# HexCer 18:1;O2/22:0

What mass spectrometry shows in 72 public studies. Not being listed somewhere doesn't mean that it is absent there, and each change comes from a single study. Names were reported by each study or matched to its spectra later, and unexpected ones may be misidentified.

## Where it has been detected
- liver (Mus musculus) | 13 studies
- blood plasma (Homo sapiens) | 10 studies
- blood plasma (Mus musculus) | 6 studies
- brain (Mus musculus) | 3 studies
- HEK293 cells (Homo sapiens) | 2 studies
- Th17 cells (Homo sapiens) | 2 studies
- iPSC-derived microglia (Homo sapiens) | 2 studies
- ear skin (Mus musculus) | 2 studies
- heart (Mus musculus) | 2 studies
- basal ganglia (Mus musculus) | 2 studies
- cerebellum (Mus musculus) | 2 studies
- hippocampus (Mus musculus) | 2 studies
- hypothalamus (Mus musculus) | 2 studies
- medulla (Mus musculus) | 2 studies
- midbrain (Mus musculus) | 2 studies
- pons (Mus musculus) | 2 studies
- thalamus (Mus musculus) | 2 studies
- liver tumor (Mus musculus) | 2 studies
- lung (Mus musculus) | 2 studies
- cerebrum (Mus musculus) | 2 studies
- 17CM98 cells (Canis lupus familiaris) | 1 study
- Abram cells (Canis lupus familiaris) | 1 study
- Angus cells (Canis lupus familiaris) | 1 study
- Bliley cells (Canis lupus familiaris) | 1 study
- C2 cells (Canis lupus familiaris) | 1 study
- CML10C2 cells (Canis lupus familiaris) | 1 study
- CML6M cells (Canis lupus familiaris) | 1 study
- CMT12 cells (Canis lupus familiaris) | 1 study
- CMT27 cells (Canis lupus familiaris) | 1 study
- CTAC cells (Canis lupus familiaris) | 1 study
- D17 cells (Canis lupus familiaris) | 1 study
- DH82 cells (Canis lupus familiaris) | 1 study
- Den-HSA cells (Canis lupus familiaris) | 1 study
- Gracie cells (Canis lupus familiaris) | 1 study
- HMPOS cells (Canis lupus familiaris) | 1 study
- Jones cells (Canis lupus familiaris) | 1 study
- Moresco cells (Canis lupus familiaris) | 1 study
- Nike cells (Canis lupus familiaris) | 1 study
- OS24 cells (Canis lupus familiaris) | 1 study
- OSA8 cells (Canis lupus familiaris) | 1 study
- PARKS cells (Canis lupus familiaris) | 1 study
- SB cells (Canis lupus familiaris) | 1 study
- STSA-1 cells (Canis lupus familiaris) | 1 study
- Tyler1 cells (Canis lupus familiaris) | 1 study
- Tyler2 cells (Canis lupus familiaris) | 1 study
- liver (Homo sapiens) | 1 study
- urine (Homo sapiens) | 1 study
- dermal fibroblasts (Homo sapiens) | 1 study
- breast milk (Homo sapiens) | 1 study
- cerebrospinal fluid (Homo sapiens) | 1 study
- melanoma xenograft tumor (Homo sapiens with Mus musculus) | 1 study
- bone (Homo sapiens) | 1 study
- brain organoids (Homo sapiens) | 1 study
- superior frontal white matter (Homo sapiens) | 1 study
- superior parietal white matter (Homo sapiens) | 1 study
- A375 cells (Homo sapiens) | 1 study
- hippocampus (Homo sapiens) | 1 study
- feces (Homo sapiens) | 1 study
- T3M4 cells (Homo sapiens) | 1 study
- MIA PaCa-2 cells (Homo sapiens) | 1 study
- temporal cortex (Brodmann area 38) (Homo sapiens) | 1 study
- RCC4 cells (Homo sapiens) | 1 study
- dorsolateral prefrontal cortex (Homo sapiens) | 1 study
- HT-1080 cells (Homo sapiens) | 1 study
- microglia (Homo sapiens) | 1 study
- brain (Mesocricetus auratus) | 1 study
- C2C12 cells (Mus musculus) | 1 study
- adrenal gland (Mus musculus) | 1 study
- brown adipose tissue (Mus musculus) | 1 study
- eye (Mus musculus) | 1 study
- kidney (Mus musculus) | 1 study
- skeletal muscle (Mus musculus) | 1 study
- small intestine (Mus musculus) | 1 study
- testis (Mus musculus) | 1 study
- RAW264.7 cells (Mus musculus) | 1 study
- cerebral cortex (Mus musculus) | 1 study
- olfactory bulb (Mus musculus) | 1 study
- blood serum (Mus musculus) | 1 study
- blood serum (Mus musculus with Toxoplasma gondii) | 1 study
- lung (Mus musculus with Mycobacterium tuberculosis) | 1 study
- inguinal adipose tissue (Mus musculus) | 1 study
- retina (Mus musculus) | 1 study
- choroid/RPE (Mus musculus) | 1 study
- heart ventricle (Mus musculus) | 1 study
- mPDAC1 cells (Mus musculus) | 1 study
- pancreatic cancer cells (Mus musculus) | 1 study
- microglia (Mus musculus) | 1 study
- spinal cord (Mus musculus) | 1 study
- bone marrow-derived macrophages (Mus musculus) | 1 study
- cortex (Mus musculus) | 1 study
- blood plasma (Rattus norvegicus) | 1 study
- hippocampus (Rattus norvegicus) | 1 study
- heart (Rattus norvegicus) | 1 study
- kidney (Rattus norvegicus) | 1 study
- lung (Rattus norvegicus) | 1 study
- liver (Rattus norvegicus) | 1 study

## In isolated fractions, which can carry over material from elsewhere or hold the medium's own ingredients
- SH-SY5Y cells, endolysosomes (Homo sapiens) | 1 study
- RAW264.7 cells, dense microsomes (Mus musculus) | 1 study
- RAW264.7 cells, mitochondria (Mus musculus) | 1 study
- RAW264.7 cells, nucleus (Mus musculus) | 1 study
- RAW264.7 cells, plasma membrane (Mus musculus) | 1 study
- endothelial cells, extracellular vesicles (Mus musculus) | 1 study
- heart, mitochondria (Mus musculus) | 1 study
- skeletal muscle, mitochondria (Mus musculus) | 1 study
- kidney cortex, mitochondria (Rattus norvegicus) | 1 study

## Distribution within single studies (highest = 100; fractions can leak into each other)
- Mus musculus: medulla 100, pons 87, thalamus 63, cerebellum 52, down to olfactory bulb 18

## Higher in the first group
- dnPI3K transgene (homozygous) vs non-transgenic, females — atria of approximately 20-week-old female FVB/N mice — 1.5× (n=10)
- dnPI3K transgene (homozygous) vs non-transgenic, males — atria of approximately 20-week-old male FVB/N mice — 1.6× (n=7)
- SCD inhibitor CAY10566 vs vehicle, both on low oleic acid diet — blood plasma of B16F10 melanoma-bearing C57BL/6 mice — 1.6× (n=6)
- GOLPH3 silencing vs untreated — human dermal fibroblasts — 1.9× (n=3)
- infarct region 24 h after ischemia/reperfusion vs sham control — left ventricle heart tissue of mice — 4.5× (n=6)
- infarct region 3 days after ischemia/reperfusion vs sham control — left ventricle heart tissue of mice — 6.9× (n=6)
- infarct region 7 days after ischemia/reperfusion vs sham control — left ventricle heart tissue of mice — 3.5× (n=6)
- border region 24 h after ischemia/reperfusion vs sham control — left ventricle heart tissue of mice — 2.7× (n=6)
- border region 3 days after ischemia/reperfusion vs sham control — left ventricle heart tissue of mice — 5.8× (n=6)
- alkylglycerol diet vs standard chow, in non-transgenic mice — ventricles of 26-week-old female mice — 2× (n=11)
- chronic 10% CCl4 vs olive oil control — liver of adult male mice — 1.8× (n=6)
- acute 5% CCl4 vs olive oil control — liver of adult male mice — 3.5× (n=6)
- 4 weeks after Mycobacterium tuberculosis infection vs uninfected — lung of adult female BALB/c mice — 1.6× (n=6)
- 12 weeks after Mycobacterium tuberculosis infection vs uninfected — lung of adult female BALB/c mice — 1.6× (n=5)
- lipid-depleted vs lipid-replete serum, in RPMI — KrasG12D; Trp53-null mouse pancreatic ductal adenocarcinoma cells (mPDAC1) cultured in RPMI-1640 — 3.7× (n=3)
- dnPI3K transgene (homozygous) vs non-transgenic, females — ventricles of approximately 20-week-old female FVB/N mice — 2.2× (n=11)
- dnPI3K transgene (heterozygous) vs non-transgenic, females — ventricles of approximately 20-week-old female FVB/N mice — 1.7× (n=10)
- dnPI3K transgene (homozygous) vs non-transgenic, males — ventricles of approximately 20-week-old male FVB/N mice — 1.8× (n=7)
- dnPI3K transgene (heterozygous) vs non-transgenic, males — ventricles of approximately 20-week-old male FVB/N mice — 1.6× (n=10)

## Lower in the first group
- vemurafenib-resistant vs parental — human A375 melanoma cells — 1.6× (n=4)
- ranolazine vs no ranolazine, in vemurafenib-resistant cells — human A375 melanoma cells — 7.9× (n=4)
- long-chain triglyceride ketogenic diet vs control diet — plasma of mice bearing A375 human melanoma xenografts — 1.8× (n=11)
- long-chain triglyceride ketogenic diet vs control diet — plasma of mice bearing WM3000 human melanoma xenografts — 1.6× (n=12)
- long-chain triglyceride ketogenic diet vs control diet — plasma of mice bearing WM47 human melanoma xenografts — 2.4× (n=7)
- LCT-MCT ketogenic diet vs control diet — plasma of mice bearing WM47 human melanoma xenografts — 2.2× (n=7)
- alkylglycerol diet vs standard chow, in non-transgenic mice — blood plasma of 26-week-old female mice — 1.7× (n=11)
- streptozotocin-induced diabetes (16 weeks) vs non-diabetic vehicle — blood plasma of adult male FVB/NJ mice — 2.8× (n=6)
- Toxoplasma gondii infection (7 weeks) vs uninfected — serum of adult male C57BL/6 mice 7 weeks after infection or mock infection — 1.5× (n=9)
- 3 months after delivery vs at delivery — breast milk of lactating women — 3× (n=44)
- colorectal cancer vs healthy controls — human feces — 3.1× (n=30)
- PFOA vs vehicle — liver of female humanized PPARa mice — 2.2× (n=6)
- PFOA vs vehicle — liver of male humanized PPARa mice — 2.8× (n=5)
- serine/glycine-free vs control high fat diet, both with vehicle — liver of adult male C57BL/6J mice — 1.6× (n=10)
- SART1 knockout liver tumors vs wild type liver, at 18 months — liver tumors of male Alb-Cre mice aged 18 months vs livers of male Alb-Cre mice aged 18 months — 3.1× (n=3)
- caPI3K transgene (homozygous) vs non-transgenic, females — ventricles of approximately 20-week-old female FVB/N mice — 1.5× (n=12)

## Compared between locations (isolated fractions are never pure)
- infarct vs remote region 3 days after ischemia/reperfusion — left ventricle heart tissue of mice — 3.1× higher (n=6)
- olfactory bulb vs cerebral cortex — brain regions of 92-week-old wild-type C57BL/6N mice — 1.6× lower (n=15)